Arabidopsis thaliana At4g31080 – Lunapark zinc ribbon domain-containing protein

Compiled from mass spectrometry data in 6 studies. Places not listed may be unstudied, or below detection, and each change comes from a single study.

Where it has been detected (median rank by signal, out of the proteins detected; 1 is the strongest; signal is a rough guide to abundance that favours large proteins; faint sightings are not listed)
• root; no. 2700 of 7600 (3 studies, 2400 to 3700)
• seedling; no. 3400 of 5000 (1 study)

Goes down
• Arabidopsis thaliana plants | nitrogen starvation vs control with nitrogen, in atg7 knockout | 2.1x (n=4)

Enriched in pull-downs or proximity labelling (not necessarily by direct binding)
• streptavidin pull-downs of biotinylated proteins from 4-day-old Arabidopsis thaliana seedlings | PNET1-TurboID pull-down vs wild type | quantified only in PNET1-TurboID (n=2)